Fjoh_2280 TonB-dependent siderophore receptor, Flavobacterium johnsoniae

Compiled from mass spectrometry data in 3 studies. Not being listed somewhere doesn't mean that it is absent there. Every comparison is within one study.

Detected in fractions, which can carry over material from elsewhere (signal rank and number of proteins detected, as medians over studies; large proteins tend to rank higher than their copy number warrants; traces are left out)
cultured cells, outer membrane  no. 54 of 1800 (1 study)
cultured cells, membranes  no. 340 of 1700 (2 studies, 290 to 390)

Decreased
BamA depletion (aTC removed 6 h) vs BamA induced (with aTC) — membranes of Flavobacterium johnsoniae UW101 bamA depletion strain grown in CYE medium — 4-fold (n=3)